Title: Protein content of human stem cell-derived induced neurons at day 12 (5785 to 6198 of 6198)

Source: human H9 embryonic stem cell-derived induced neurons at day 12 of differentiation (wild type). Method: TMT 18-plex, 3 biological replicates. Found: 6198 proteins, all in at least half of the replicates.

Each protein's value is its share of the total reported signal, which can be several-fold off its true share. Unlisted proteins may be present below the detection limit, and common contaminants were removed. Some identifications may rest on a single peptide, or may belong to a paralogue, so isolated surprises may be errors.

MRS2 (Magnesium transporter MRS2 homolog, mitochondrial): 7.3 ppm; RASA4 (Ras GTPase-activating protein 4): 7.3 ppm; RHOG (Rho-related GTP-binding protein RhoG): 7.2 ppm; RELA (Transcription factor p65): 7.2 ppm; BCOR (BCL-6 corepressor): 7.2 ppm; TRPS1 (Zinc finger transcription factor Trps1): 7.2 ppm; MOSPD2 (Motile sperm domain-containing protein 2): 7.2 ppm; GAB1 (GRB2-associated-binding protein 1): 7.2 ppm; P4HTM (Transmembrane prolyl 4-hydroxylase): 7.2 ppm; FBXO41 (F-box only protein 41): 7.2 ppm; MAST4 (Microtubule-associated serine/threonine-protein kinase 4): 7.2 ppm; NECAB2 (N-terminal EF-hand calcium-binding protein 2): 7.2 ppm; SPC25 (Kinetochore protein Spc25): 7.1 ppm; THEM4 (Acyl-coenzyme A thioesterase THEM4): 7.1 ppm; TTBK2 (Tau-tubulin kinase 2): 7.1 ppm; PDZRN3 (E3 ubiquitin-protein ligase PDZRN3): 7.1 ppm; GPN1 (GPN-loop GTPase 1): 7.1 ppm; ELOA (Elongin-A): 7 ppm; MAN2B2 (Epididymis-specific alpha-mannosidase): 7 ppm; UXS1 (UDP-glucuronic acid decarboxylase 1): 7 ppm; QTRT2 (Queuine tRNA-ribosyltransferase accessory subunit 2): 7 ppm; CHCHD2P9 (Putative coiled-coil-helix-coiled-coil-helix domain-containing protein CHCHD2P9, mitochondrial): 7 ppm; ZDHHC20 (Palmitoyltransferase ZDHHC20): 6.9 ppm; MAPK12 (Mitogen-activated protein kinase 12): 6.9 ppm; CACHD1 (VWFA and cache domain-containing protein 1): 6.9 ppm; MLLT3 (Protein AF-9): 6.9 ppm; ZNF286B (Putative zinc finger protein 286B): 6.9 ppm.
ZBTB8OS (Protein archease): 6.9 ppm; HOMER2 (Homer protein homolog 2): 6.9 ppm; MT-ND2 (NADH-ubiquinone oxidoreductase chain 2): 6.9 ppm; EPHA2 (Ephrin type-A receptor 2): 6.9 ppm; IL6ST (Interleukin-6 receptor subunit beta): 6.9 ppm; SNAPC4 (snRNA-activating protein complex subunit 4): 6.9 ppm; TMEM30A (Cell cycle control protein 50A): 6.9 ppm; KNSTRN (Small kinetochore-associated protein): 6.9 ppm; CUL9 (Cullin-9): 6.8 ppm; AP5M1 (AP-5 complex subunit mu-1): 6.8 ppm; USP37 (Ubiquitin carboxyl-terminal hydrolase 37): 6.8 ppm; ZNF778 (Zinc finger protein 778): 6.8 ppm; DYNLT1 (Dynein light chain Tctex-type 1): 6.8 ppm; AMFR (E3 ubiquitin-protein ligase AMFR): 6.8 ppm; DHODH (Dihydroorotate dehydrogenase (quinone), mitochondrial): 6.8 ppm; PHF20 (PHD finger protein 20): 6.8 ppm; MKI67 (Proliferation marker protein Ki-67): 6.8 ppm; RIC1 (Guanine nucleotide exchange factor subunit RIC1): 6.7 ppm; C1orf52 (UPF0690 protein C1orf52): 6.7 ppm; MAML3 (Mastermind-like protein 3): 6.7 ppm; ZSWIM9 (Uncharacterized protein ZSWIM9): 6.7 ppm; LSM8 (U6 snRNA-associated Sm-like protein LSm8): 6.7 ppm; ACAP2 (Arf-GAP with coiled-coil, ANK repeat and PH domain-containing protein 2): 6.7 ppm; PIGK (GPI-anchor transamidase): 6.7 ppm; PDE6D (Retinal rod rhodopsin-sensitive cGMP 3',5'-cyclic phosphodiesterase subunit delta): 6.7 ppm; SENP2 (Sentrin-specific protease 2): 6.7 ppm; POU2F1 (POU domain, class 2, transcription factor 1): 6.7 ppm.
CWC15 (Spliceosome-associated protein CWC15 homolog): 6.6 ppm; SMARCD3 (SWI/SNF-related matrix-associated actin-dependent regulator of chromatin subfamily D member 3): 6.6 ppm; MEF2D (Myocyte-specific enhancer factor 2D): 6.6 ppm; ARAF (Serine/threonine-protein kinase A-Raf): 6.6 ppm; DYSF (Dysferlin): 6.6 ppm; UGGT2 (UDP-glucose:glycoprotein glucosyltransferase 2): 6.6 ppm; GRIA4 (Glutamate receptor 4): 6.6 ppm; ZNF184 (Zinc finger protein 184): 6.5 ppm; PMM1 (Phosphomannomutase 1): 6.5 ppm; NPTX2 (Neuronal pentraxin-2): 6.4 ppm; SEC14L1 (SEC14-like protein 1): 6.4 ppm; INCENP (Inner centromere protein): 6.4 ppm; PANK1 (Pantothenate kinase 1): 6.4 ppm; XPA (DNA repair protein complementing XP-A cells): 6.3 ppm; ARHGAP10 (Rho GTPase-activating protein 10): 6.3 ppm; CEP120 (Centrosomal protein of 120 kDa): 6.3 ppm; MAN1C1 (Mannosyl-oligosaccharide 1,2-alpha-mannosidase IC): 6.3 ppm; SDCCAG8 (Serologically defined colon cancer antigen 8): 6.3 ppm; ZNF76 (Zinc finger protein 76): 6.3 ppm; EOGT (EGF domain-specific O-linked N-acetylglucosamine transferase): 6.2 ppm; FAM3C (Protein FAM3C): 6.2 ppm; FOXP4 (Forkhead box protein P4): 6.2 ppm; NDUFA11 (NADH dehydrogenase [ubiquinone] 1 alpha subcomplex subunit 11): 6.2 ppm; DDX10 (Probable ATP-dependent RNA helicase DDX10): 6.2 ppm; PCDH1 (Protocadherin-1): 6.2 ppm; USF2 (Upstream stimulatory factor 2): 6.2 ppm; FRS2 (Fibroblast growth factor receptor substrate 2): 6.2 ppm.
CMSS1 (Protein CMSS1): 6.2 ppm; EYA3 (Protein phosphatase EYA3): 6.2 ppm; GEN1 (Flap endonuclease GEN homolog 1): 6.1 ppm; DENND4C (DENN domain-containing protein 4C): 6.1 ppm; STX16 (Syntaxin-16): 6.1 ppm; NADSYN1 (Glutamine-dependent NAD(+) synthetase): 6.1 ppm; ZBTB3 (Zinc finger and BTB domain-containing protein 3): 6.1 ppm; PLXND1 (Plexin-D1): 6.1 ppm; MIB2 (E3 ubiquitin-protein ligase MIB2): 6.1 ppm; ARHGAP26 (Rho GTPase-activating protein 26): 6 ppm; FASTKD3 (FAST kinase domain-containing protein 3, mitochondrial): 6 ppm; MLX (Max-like protein X): 6 ppm; CEP68 (Centrosomal protein of 68 kDa): 6 ppm; KCNJ6 (G protein-activated inward rectifier potassium channel 2): 6 ppm; ASB6 (Ankyrin repeat and SOCS box protein 6): 6 ppm; PIK3R3 (Phosphatidylinositol 3-kinase regulatory subunit gamma): 6 ppm; C3orf18 (Uncharacterized protein C3orf18): 6 ppm; ZBTB5 (Zinc finger and BTB domain-containing protein 5): 6 ppm; NFKB2 (Nuclear factor NF-kappa-B p100 subunit): 6 ppm; NDUFA5 (NADH dehydrogenase [ubiquinone] 1 alpha subcomplex subunit 5): 6 ppm; MRPL48 (Large ribosomal subunit protein mL48): 6 ppm; RFX7 (DNA-binding protein RFX7): 6 ppm; DAGLA (Diacylglycerol lipase-alpha): 5.9 ppm; ZFTA (Zinc finger translocation-associated protein): 5.9 ppm; ARIH2 (E3 ubiquitin-protein ligase ARIH2): 5.9 ppm; GABBR2 (Gamma-aminobutyric acid type B receptor subunit 2): 5.9 ppm; SCLT1 (Sodium channel and clathrin linker 1): 5.9 ppm.
NHLH2 (Helix-loop-helix protein 2): 5.9 ppm; NEUROD4 (Neurogenic differentiation factor 4): 5.9 ppm; FCSK (L-fucose kinase): 5.8 ppm; AFG1L (AFG1-like ATPase): 5.8 ppm; TERF1 (Telomeric repeat-binding factor 1): 5.8 ppm; METTL1 (tRNA (guanine-N(7)-)-methyltransferase): 5.7 ppm; PHETA1 (Sesquipedalian-1): 5.7 ppm; GFUS (GDP-L-fucose synthase): 5.7 ppm; COX15 (Heme A synthase COX15): 5.7 ppm; TUSC2 (Tumor suppressor candidate 2): 5.7 ppm; TECPR2 (Tectonin beta-propeller repeat-containing protein 2): 5.7 ppm; INPP5E (Phosphatidylinositol polyphosphate 5-phosphatase type IV): 5.7 ppm; PCNX1 (Pecanex-like protein 1): 5.6 ppm; KCNQ2 (Potassium voltage-gated channel subfamily KQT member 2): 5.6 ppm; RAB3B (Ras-related protein Rab-3B): 5.6 ppm; PDK2 ([Pyruvate dehydrogenase (acetyl-transferring)] kinase isozyme 2, mitochondrial): 5.6 ppm; ARB2A (Cotranscriptional regulator ARB2A): 5.6 ppm; MKRN1 (E3 ubiquitin-protein ligase makorin-1): 5.6 ppm; RSPRY1 (RING finger and SPRY domain-containing protein 1): 5.6 ppm; RIC3 (Protein RIC-3): 5.5 ppm; SLC39A14 (Metal cation symporter ZIP14): 5.5 ppm; KAT6A (Histone acetyltransferase KAT6A): 5.5 ppm; TRIM9 (E3 ubiquitin-protein ligase TRIM9): 5.5 ppm; B3GALT2 (Beta-1,3-galactosyltransferase 2): 5.5 ppm; IDS (Iduronate 2-sulfatase): 5.5 ppm; HEATR5A (HEAT repeat-containing protein 5A): 5.5 ppm; NIN (Ninein): 5.5 ppm.
ACTR6 (Actin-related protein 6): 5.5 ppm; PINX1 (PIN2/TERF1-interacting telomerase inhibitor 1): 5.5 ppm; DOCK5 (Dedicator of cytokinesis protein 5): 5.4 ppm; CEP55 (Centrosomal protein of 55 kDa): 5.4 ppm; MRPS7 (Small ribosomal subunit protein uS7m): 5.4 ppm; MYT1 (Myelin transcription factor 1): 5.4 ppm; TBC1D9 (TBC1 domain family member 9): 5.4 ppm; C19orf25 (UPF0449 protein C19orf25): 5.4 ppm; RNF145 (RING finger protein 145): 5.4 ppm; CERK (Ceramide kinase): 5.3 ppm; BLTP1 (Bridge-like lipid transfer protein family member 1): 5.3 ppm; ARHGAP23 (Rho GTPase-activating protein 23): 5.3 ppm; LRRC8C (Volume-regulated anion channel subunit LRRC8C): 5.3 ppm; SAMD4B (Protein Smaug homolog 2): 5.3 ppm; NPRL3 (GATOR1 complex protein NPRL3): 5.3 ppm; CC2D1A (Coiled-coil and C2 domain-containing protein 1A): 5.3 ppm; ZBTB40 (Zinc finger and BTB domain-containing protein 40): 5.3 ppm; FERRY3 (Ferry endosomal RAB5 effector complex subunit 3): 5.3 ppm; PHRF1 (PHD and RING finger domain-containing protein 1): 5.2 ppm; MAGED4 (Melanoma-associated antigen D4): 5.2 ppm; JAM2 (Junctional adhesion molecule B): 5.2 ppm; FANCD2 (Fanconi anemia group D2 protein): 5.2 ppm; ZNF24 (Zinc finger protein 24): 5.2 ppm; MTA3 (Metastasis-associated protein MTA3): 5.2 ppm; RBM5 (RNA-binding protein 5): 5.2 ppm; PKIA (cAMP-dependent protein kinase inhibitor alpha): 5.2 ppm; HMOX1 (Heme oxygenase 1): 5.1 ppm.
AGO2 (Protein argonaute-2): 5.1 ppm; DHX40 (Probable ATP-dependent RNA helicase DHX40): 5.1 ppm; ITPK1 (Inositol-tetrakisphosphate 1-kinase): 5.1 ppm; PCSK1N (ProSAAS): 5.1 ppm; KLHL7 (Kelch-like protein 7): 5.1 ppm; OGG1 (N-glycosylase/DNA lyase): 5.1 ppm; RHOB (Rho-related GTP-binding protein RhoB): 5.1 ppm; SKA3 (Spindle and kinetochore-associated protein 3): 5.1 ppm; POLI (DNA polymerase iota): 5 ppm; ZNF3 (Zinc finger protein 3): 5 ppm; LGALS3BP (Galectin-3-binding protein): 5 ppm; ZFYVE27 (Protrudin): 5 ppm; KCNH7 (Voltage-gated inwardly rectifying potassium channel KCNH7): 5 ppm; PIK3R1 (Phosphatidylinositol 3-kinase regulatory subunit alpha): 5 ppm; ADO (2-aminoethanethiol dioxygenase): 5 ppm; RAPGEF5 (Rap guanine nucleotide exchange factor 5): 4.9 ppm; UBE2B (Ubiquitin-conjugating enzyme E2 B): 4.9 ppm; SNX8 (Sorting nexin-8): 4.9 ppm; HEXIM2 (Protein HEXIM2): 4.9 ppm; EPC2 (Enhancer of polycomb homolog 2): 4.9 ppm; VTI1A (Vesicle transport through interaction with t-SNAREs homolog 1A): 4.9 ppm; ARHGEF10 (Rho guanine nucleotide exchange factor 10): 4.9 ppm; PTDSS2 (Phosphatidylserine synthase 2): 4.9 ppm; OPHN1 (Oligophrenin-1): 4.9 ppm; SLITRK1 (SLIT and NTRK-like protein 1): 4.8 ppm; AMIGO1 (Amphoterin-induced protein 1): 4.8 ppm; MSL2 (E3 ubiquitin-protein ligase MSL2): 4.8 ppm.
KLHL15 (Kelch-like protein 15): 4.8 ppm; LIMS1 (LIM and senescent cell antigen-like-containing domain protein 1): 4.8 ppm; PCDHA12 (Protocadherin alpha-12): 4.8 ppm; WTAP (Pre-mRNA-splicing regulator WTAP): 4.7 ppm; RGL2 (Ral guanine nucleotide dissociation stimulator-like 2): 4.7 ppm; FN1 (Fibronectin): 4.7 ppm; B3GALT6 (Beta-1,3-galactosyltransferase 6): 4.7 ppm; YAP1 (Transcriptional coactivator YAP1): 4.7 ppm; CLCN3 (H(+)/Cl(-) exchange transporter 3): 4.7 ppm; DDX59 (Probable ATP-dependent RNA helicase DDX59): 4.7 ppm; NFATC4 (Nuclear factor of activated T-cells, cytoplasmic 4): 4.7 ppm; AZI2 (5-azacytidine-induced protein 2): 4.7 ppm; NUDT7 (Peroxisomal coenzyme A diphosphatase NUDT7): 4.6 ppm; SMG5 (Nonsense-mediated mRNA decay factor SMG5): 4.6 ppm; MAST2 (Microtubule-associated serine/threonine-protein kinase 2): 4.6 ppm; MRPS11 (Small ribosomal subunit protein uS11m): 4.6 ppm; WRAP53 (Telomerase Cajal body protein 1): 4.6 ppm; S100A1 (Protein S100-A1): 4.6 ppm; ZNF74 (Zinc finger protein 74): 4.6 ppm; ABHD4 ((Lyso)-N-acylphosphatidylethanolamine lipase): 4.6 ppm; TTLL1 (Polyglutamylase complex subunit TTLL1): 4.6 ppm; PRDM15 (PR domain zinc finger protein 15): 4.6 ppm; NAT14 (Probable N-acetyltransferase 14): 4.6 ppm; DEAF1 (Deformed epidermal autoregulatory factor 1 homolog): 4.6 ppm; GATD1 (Glutamine amidotransferase-like class 1 domain-containing protein 1): 4.5 ppm; KIAA0319L (Dyslexia-associated protein KIAA0319-like protein): 4.5 ppm; MOV10 (Helicase MOV-10): 4.5 ppm.
RAP2A (Ras-related protein Rap-2a): 4.5 ppm; ABHD2 (Monoacylglycerol lipase ABHD2): 4.5 ppm; TINF2 (TERF1-interacting nuclear factor 2): 4.5 ppm; NDUFB5 (NADH dehydrogenase [ubiquinone] 1 beta subcomplex subunit 5, mitochondrial): 4.5 ppm; GTSE1 (G2 and S phase-expressed protein 1): 4.5 ppm; FLCN (Folliculin): 4.5 ppm; RBM42 (RNA-binding protein 42): 4.5 ppm; MAGEL2 (MAGE-like protein 2): 4.4 ppm; CEP112 (Centrosomal protein of 112 kDa): 4.4 ppm; MPHOSPH8 (M-phase phosphoprotein 8): 4.4 ppm; TSEN2 (tRNA-splicing endonuclease subunit Sen2): 4.4 ppm; DIAPH3 (Protein diaphanous homolog 3): 4.4 ppm; TAPT1 (Transmembrane anterior posterior transformation protein 1 homolog): 4.4 ppm; MCOLN1 (Mucolipin-1): 4.4 ppm; RNF130 (E3 ubiquitin-protein ligase RNF130): 4.4 ppm; LBR (Delta(14)-sterol reductase LBR): 4.4 ppm; ZBTB22 (Zinc finger and BTB domain-containing protein 22): 4.3 ppm; TMEM192 (Transmembrane protein 192): 4.3 ppm; DEF8 (Differentially expressed in FDCP 8 homolog): 4.3 ppm; UBE3D (E3 ubiquitin-protein ligase E3D): 4.3 ppm; RWDD4 (RWD domain-containing protein 4): 4.3 ppm; DDX55 (ATP-dependent RNA helicase DDX55): 4.3 ppm; DNAJC25 (DnaJ homolog subfamily C member 25): 4.3 ppm; CA2 (Carbonic anhydrase 2): 4.3 ppm; ZKSCAN4 (Zinc finger protein with KRAB and SCAN domains 4): 4.3 ppm; DYM (Dymeclin): 4.2 ppm; GATAD1 (GATA zinc finger domain-containing protein 1): 4.2 ppm.
PRKCI (Protein kinase C iota type): 4.2 ppm; BARD1 (BRCA1-associated RING domain protein 1): 4.2 ppm; ASIC1 (Acid-sensing ion channel 1): 4.2 ppm; EMC4 (ER membrane protein complex subunit 4): 4.1 ppm; STXBP5L (E9PFI2_HUMAN Syntaxin-binding protein 5-like): 4.1 ppm; KBTBD2 (Kelch repeat and BTB domain-containing protein 2): 4.1 ppm; SQSTM1 (Sequestosome-1): 4.1 ppm; CNOT7 (CCR4-NOT transcription complex subunit 7): 4.1 ppm; CHPF (Chondroitin sulfate synthase 2): 4.1 ppm; SLC25A21 (Mitochondrial 2-oxodicarboxylate carrier): 4.1 ppm; PEX13 (Peroxisomal membrane protein PEX13): 4.1 ppm; ZSCAN21 (Zinc finger and SCAN domain-containing protein 21): 4.1 ppm; CCDC186 (Coiled-coil domain-containing protein 186): 4.1 ppm; RPL14 (Large ribosomal subunit protein eL14): 4.1 ppm; CNPY4 (Protein canopy homolog 4): 4.1 ppm; TMEM200A (Transmembrane protein 200A): 4.1 ppm; SALL3 (Sal-like protein 3): 4 ppm; DCAF15 (DDB1- and CUL4-associated factor 15): 4 ppm; EYA1 (Protein phosphatase EYA1): 4 ppm; ZNF445 (Zinc finger protein 445): 4 ppm; FOXO4 (Forkhead box protein O4): 3.9 ppm; SNN (Stannin): 3.9 ppm; DNA2 (DNA replication ATP-dependent helicase/nuclease DNA2): 3.9 ppm; KLF12 (Krueppel-like factor 12): 3.9 ppm; SH2B2 (SH2B adapter protein 2): 3.9 ppm; NDST2 (Bifunctional heparan sulfate N-deacetylase/N-sulfotransferase 2): 3.9 ppm; TMEM256 (Transmembrane protein 256): 3.9 ppm.
ARNT2 (Aryl hydrocarbon receptor nuclear translocator 2): 3.9 ppm; SYT11 (Synaptotagmin-11): 3.9 ppm; CCNA2 (Cyclin-A2): 3.9 ppm; RICTOR (Rapamycin-insensitive companion of mTOR): 3.8 ppm; MINDY2 (Ubiquitin carboxyl-terminal hydrolase MINDY-2): 3.8 ppm; CREM (cAMP-responsive element modulator): 3.8 ppm; ZNF428 (Zinc finger protein 428): 3.8 ppm; ST7 (Suppressor of tumorigenicity 7 protein): 3.8 ppm; VPS26C (Vacuolar protein sorting-associated protein 26C): 3.8 ppm; METTL15 (12S rRNA N(4)-cytidine methyltransferase METTL15): 3.8 ppm; CCNC (Cyclin-C): 3.7 ppm; ZBTB43 (Zinc finger and BTB domain-containing protein 43): 3.7 ppm; ZHX2 (Zinc fingers and homeoboxes protein 2): 3.7 ppm; UTP3 (Something about silencing protein 10): 3.7 ppm; GPATCH1 (G patch domain-containing protein 1): 3.7 ppm; FRMPD1 (FERM and PDZ domain-containing protein 1): 3.7 ppm; ENTR1 (Endosome-associated-trafficking regulator 1): 3.7 ppm; MAP3K13 (Mitogen-activated protein kinase kinase kinase 13): 3.7 ppm; TRAPPC2L (Trafficking protein particle complex subunit 2-like protein): 3.7 ppm; USP36 (Ubiquitin carboxyl-terminal hydrolase 36): 3.7 ppm; E2F6 (Transcription factor E2F6): 3.7 ppm; MTRF1 (Peptide chain release factor 1, mitochondrial): 3.7 ppm; STYX (Serine/threonine/tyrosine-interacting protein): 3.7 ppm; ATG3 (Ubiquitin-like-conjugating enzyme ATG3): 3.7 ppm; ESCO1 (N-acetyltransferase ESCO1): 3.7 ppm; MRPL55 (Large ribosomal subunit protein mL55): 3.6 ppm; TANC1 (Protein TANC1): 3.6 ppm.
ATP6V0C (V-type proton ATPase 16 kDa proteolipid subunit c): 3.6 ppm; TCTN3 (Tectonic-3): 3.6 ppm; LZTS3 (Leucine zipper putative tumor suppressor 3): 3.6 ppm; MBD2 (Methyl-CpG-binding domain protein 2): 3.6 ppm; ZNF697 (Zinc finger protein 697): 3.6 ppm; PIEZO2 (Piezo-type mechanosensitive ion channel component 2): 3.6 ppm; SIRT3 (NAD-dependent protein deacetylase sirtuin-3, mitochondrial): 3.6 ppm; CEP85 (Centrosomal protein of 85 kDa): 3.5 ppm; SPAG5 (Sperm-associated antigen 5): 3.5 ppm; EAF1 (ELL-associated factor 1): 3.5 ppm; AMZ2 (Archaemetzincin-2): 3.5 ppm; CCDC71L (Coiled-coil domain-containing protein 71L): 3.5 ppm; SIRT5 (NAD-dependent protein deacylase sirtuin-5, mitochondrial): 3.5 ppm; MAK16 (Protein MAK16 homolog): 3.5 ppm; TMEM41B (Transmembrane protein 41B): 3.5 ppm; BRPF3 (Bromodomain and PHD finger-containing protein 3): 3.4 ppm; PCYT1A (Choline-phosphate cytidylyltransferase A): 3.4 ppm; FAR1 (Fatty acyl-CoA reductase 1): 3.4 ppm; DTNA (Dystrobrevin alpha): 3.4 ppm; RAD17 (Cell cycle checkpoint protein RAD17): 3.3 ppm; SLC4A2 (Anion exchange protein 2): 3.3 ppm; TBC1D2 (TBC1 domain family member 2A): 3.3 ppm; RLIM (E3 ubiquitin-protein ligase RLIM): 3.3 ppm; CDAN1 (Codanin-1): 3.3 ppm; MAPKBP1 (Mitogen-activated protein kinase-binding protein 1): 3.3 ppm; ZSCAN9 (Zinc finger and SCAN domain-containing protein 9): 3.3 ppm; FAM110A (Protein FAM110A): 3.2 ppm.
RGP1 (RAB6A-GEF complex partner protein 2): 3.2 ppm; SPICE1 (Spindle and centriole-associated protein 1): 3.2 ppm; ADGRA3 (Adhesion G protein-coupled receptor A3): 3.2 ppm; MGAT2 (Alpha-1,6-mannosyl-glycoprotein 2-beta-N-acetylglucosaminyltransferase): 3.2 ppm; ERCC1 (DNA excision repair protein ERCC-1): 3.2 ppm; AP1S1 (AP-1 complex subunit sigma-1A): 3.2 ppm; PARL (Presenilin-associated rhomboid-like protein, mitochondrial): 3.1 ppm; WFIKKN1 (WAP, Kazal, immunoglobulin, Kunitz and NTR domain-containing protein 1): 3.1 ppm; TAF5L (TAF5-like RNA polymerase II p300/CBP-associated factor-associated factor 65 kDa subunit 5L): 3.1 ppm; NECAB1 (N-terminal EF-hand calcium-binding protein 1): 3.1 ppm; RAMAC (RNA guanine-N7 methyltransferase activating subunit): 3.1 ppm; ADCK1 (AarF domain-containing protein kinase 1): 3.1 ppm; SGIP1 (SH3-containing GRB2-like protein 3-interacting protein 1): 3.1 ppm; PDXP (Chronophin): 3 ppm; RETREG3 (Reticulophagy regulator 3): 3 ppm; INO80E (INO80 complex subunit E): 3 ppm; NBEAL1 (Neurobeachin-like protein 1): 3 ppm; TSC22D2 (TSC22 domain family protein 2): 3 ppm; KLHDC2 (Kelch domain-containing protein 2): 3 ppm; EBP (3-beta-hydroxysteroid-Delta(8),Delta(7)-isomerase): 3 ppm; AVEN (Cell death regulator Aven): 3 ppm; PAK5 (Serine/threonine-protein kinase PAK 5): 2.9 ppm; CEP192 (Centrosomal protein of 192 kDa): 2.9 ppm; DGKD (Diacylglycerol kinase delta): 2.9 ppm; GPRASP2 (G-protein coupled receptor-associated sorting protein 2): 2.9 ppm; OLFM1 (Noelin): 2.9 ppm; STK33 (Serine/threonine-protein kinase 33): 2.9 ppm.
FBXO5 (F-box only protein 5): 2.9 ppm; MSTO1 (Protein misato homolog 1): 2.9 ppm; UTP6 (U3 small nucleolar RNA-associated protein 6 homolog): 2.9 ppm; RBM34 (RNA-binding protein 34): 2.9 ppm; ANKS1B (Ankyrin repeat and sterile alpha motif domain-containing protein 1B): 2.9 ppm; TIMP2 (Metalloproteinase inhibitor 2): 2.8 ppm; FAT4 (Protocadherin Fat 4): 2.8 ppm; ARHGAP33 (Rho GTPase-activating protein 33): 2.8 ppm; EHBP1L1 (EH domain-binding protein 1-like protein 1): 2.8 ppm; ZBTB21 (Zinc finger and BTB domain-containing protein 21): 2.7 ppm; ADAM15 (Disintegrin and metalloproteinase domain-containing protein 15): 2.7 ppm; UQCC1 (Ubiquinol-cytochrome c reductase complex assembly factor 1): 2.7 ppm; PPIG (Peptidyl-prolyl cis-trans isomerase G): 2.7 ppm; DUSP22 (Dual specificity protein phosphatase 22): 2.7 ppm; FHL1 (Four and a half LIM domains protein 1): 2.7 ppm; ZGPAT (Zinc finger CCCH-type with G patch domain-containing protein): 2.6 ppm; PAK4 (Serine/threonine-protein kinase PAK 4): 2.6 ppm; TDP2 (Tyrosyl-DNA phosphodiesterase 2): 2.6 ppm; PBX1 (Pre-B-cell leukemia transcription factor 1): 2.6 ppm; ATP2B2 (Plasma membrane calcium-transporting ATPase 2): 2.6 ppm; RPGR (X-linked retinitis pigmentosa GTPase regulator): 2.6 ppm; DLGAP3 (Disks large-associated protein 3): 2.6 ppm; CHCHD4 (Mitochondrial intermembrane space import and assembly protein 40): 2.5 ppm; MPP1 (55 kDa erythrocyte membrane protein): 2.5 ppm; TRAF3IP1 (TRAF3-interacting protein 1): 2.5 ppm; ASXL3 (Putative Polycomb group protein ASXL3): 2.5 ppm; UCK2 (Uridine-cytidine kinase 2): 2.4 ppm.
PAGR1 (PAXIP1-associated glutamate-rich protein 1): 2.4 ppm; DOK1 (Docking protein 1): 2.4 ppm; TMEM128 (Transmembrane protein 128): 2.4 ppm; PITPNM1 (Membrane-associated phosphatidylinositol transfer protein 1): 2.4 ppm; BRMS1L (Breast cancer metastasis-suppressor 1-like protein): 2.4 ppm; PEAK1 (Inactive tyrosine-protein kinase PEAK1): 2.4 ppm; MEF2A (Myocyte-specific enhancer factor 2A): 2.4 ppm; BNIP2 (BCL2/adenovirus E1B 19 kDa protein-interacting protein 2): 2.4 ppm; ZMYM6 (Zinc finger MYM-type protein 6): 2.3 ppm; RNF14 (E3 ubiquitin-protein ligase RNF14): 2.3 ppm; CHKB (Choline/ethanolamine kinase): 2.3 ppm; SNRPD3 (Small nuclear ribonucleoprotein Sm D3): 2.3 ppm; DIS3L (DIS3-like exonuclease 1): 2.2 ppm; GFRA2 (GDNF family receptor alpha-2): 2.2 ppm; SLC27A3 (Long-chain fatty acid transport protein 3): 2.2 ppm; NACC1 (Nucleus accumbens-associated protein 1): 2.2 ppm; NSMCE2 (E3 SUMO-protein ligase NSE2): 2.2 ppm; CNPY2 (Protein canopy homolog 2): 2.1 ppm; VEZF1 (Vascular endothelial zinc finger 1): 2.1 ppm; SPRY4 (Protein sprouty homolog 4): 2.1 ppm; LYSMD3 (LysM and putative peptidoglycan-binding domain-containing protein 3): 2.1 ppm; RRP36 (Ribosomal RNA processing protein 36 homolog): 2 ppm; DHX34 (Probable ATP-dependent RNA helicase DHX34): 1.9 ppm; HLA-B (HLA class I histocompatibility antigen, B alpha chain): 1.9 ppm; XKR4 (XK-related protein 4): 1.9 ppm; LOXL3 (Lysyl oxidase homolog 3): 1.9 ppm; C15orf57 (Coiled-coil domain containing 32): 1.9 ppm.
PTDSS1 (Phosphatidylserine synthase 1): 1.8 ppm; TENT2 (Poly(A) RNA polymerase GLD2): 1.8 ppm; CUTA (Protein CutA): 1.8 ppm; CCNH (Cyclin-H): 1.7 ppm; TPRG1L (Tumor protein p63-regulated gene 1-like protein): 1.6 ppm; STOX2 (Storkhead-box protein 2): 1.6 ppm; GOSR1 (Golgi SNAP receptor complex member 1): 1.6 ppm; PLEKHA3 (Pleckstrin homology domain-containing family A member 3): 1.6 ppm; TRAM1 (Translocating chain-associated membrane protein 1): 1.5 ppm.